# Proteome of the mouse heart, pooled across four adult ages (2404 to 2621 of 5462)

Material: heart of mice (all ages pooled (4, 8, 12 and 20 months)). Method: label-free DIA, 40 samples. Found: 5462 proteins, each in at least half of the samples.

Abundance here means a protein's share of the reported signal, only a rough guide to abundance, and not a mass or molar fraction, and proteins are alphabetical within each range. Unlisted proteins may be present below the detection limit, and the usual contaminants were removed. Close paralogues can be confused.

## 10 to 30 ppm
* Aak1
* Acbd3
* Acsm5
* Actr10
* Aifm2
* Akap9
* Aldh1l1
* Aldoart2
* Ankrd1
* Anks1a
* Aox1
* Ap1g1
* Ap1m1
* Api5
* Appl1
* Arfgap2
* Arl3
* Atp6ap1
* Atp6v0c
* Atp8a1
* Atxn2
* Bnip1
* Bnip3
* Bola2
* Bpnt2
* Bst2
* Bub3
* C4bpa
* Ccdc47
* Cdk17
* Cdk5
* Ceacam1
* Chchd5
* Ckap5
* Clns1a
* Clpb
* Cnn2
* Col4a3
* Corin
* Cpne1
* Cryl1
* Csrp2
* Ctps1
* Dcaf11
* Dcaf8
* Dctn5
* Def6
* Dhrs1
* Dhx15
* Dlg1
* Dnaja1
* Dnajc8
* Dtymk
* Eef1akmt1
* Eif1ax
* Eif2s2
* Eif3l
* Eif3m
* Eln
* Emc10
* Emc7
* Emc8
* Epb41
* Erlin2
* F13b
* Fadd
* Fam98a
* Farsb
* Fbln1
* Fbxo40
* Fnta
* Gcn1
* Gdpd1
* Gmppb
* Gnao1
* Gnb3
* Gorasp2
* Gpihbp1
* Gsta2/Gsta1
* Gstm4
* Gstt2
* Hdgfl2
* Hm13
* Hmbs
* Hmgn2
* Hnrnph3
* Hook3
* Hsdl1
* Hspbp1
* Igkv4-57
* Igkv4-70
* Inhca
* Inppl1
* Itm2b
* Kank2
* Kcmf1
* L3hypdh
* Lamtor4
* Lpcat3
* Lrrc10
* Lrrc57
* Lrrk2
* Ly6a
* Lyn
* Manba
* Map2k4
* Mapkapk2
* Mri1
* Mrpl13
* Mrpl3
* Mrpl42
* Mrpl45
* Mrps25
* Mul1
* Mydgf
* Myh8
* Naa25
* Nln
* Nop56
* Npc1
* Nrp1
* Nt5c
* Nubpl
* Nudcd3
* Nudt16
* Nudt9
* Nup205
* Otud6b
* Pabpn1
* Pbdc1
* Pcnp
* Pf4
* Pfdn4
* Pgm3
* Phf5a
* Pitpnb
* Plxnb2
* Ppat
* Ppm1g
* Ppp1r2
* Prkab2
* Prkacb
* Prrc1
* Psmb8
* Ptgs1
* Ptprm
* Pxn
* Rab8a
* Rabggtb
* Rasa1
* Rbms2
* Rcc1
* Retn
* Rmnd1
* Rock2
* Ruvbl1
* Sbds
* Sdcbp
* Sec11a
* Sec24c
* Selenoo
* Septin5
* Septin9
* Serpina6
* Serpinb9
* Sfxn3
* Sh2b1
* Shmt1
* Slc25a46
* Slc29a1
* Slc5a1
* Smim26
* Smu1
* Snapin
* Snf8
* Snrpd1
* Snx1
* Spcs2
* Srpra
* Srprb
* Srrm2
* Srsf4
* Srsf5
* Stard10
* Stat3
* Steap4
* Stk38
* Stt3a
* Stt3b
* Stx4
* Syne1
* Tax1bp3
* Tbc1d4
* TCAIM
* Tefm
* Thnsl2
* Thumpd1
* Tm9sf3
* Tm9sf4
* Tmco1
* Tmed1
* Tnks1bp1
* Tprg1l
* Triap1
* Tsr2
* Tubb6
* Uap1l1
* Ube2z
* Ubl4a
* Ubtf
* Utrn
* Vasp
* Vma21
* Vps28
* Vti1b
* Wdr77
* Xirp2
* Xpo1